# Chlorocebus sabaeus ADH5 (S-(hydroxymethyl)glutathione dehydrogenase) [A0A0D9QVT7]

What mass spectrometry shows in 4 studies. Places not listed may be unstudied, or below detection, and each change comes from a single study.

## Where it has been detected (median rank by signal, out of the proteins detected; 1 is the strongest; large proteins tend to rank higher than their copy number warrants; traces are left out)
* Vero E6 cells: no. 750 of 5100 (2 studies, 250 to 1300)
* Vero E6 cells (Chlorocebus sabaeus with Severe acute respiratory syndrome coronavirus 2): no. 760 of 4400 (3 studies, 230 to 990)
* COS-7 cells: no. 1200 of 7900 (1 study)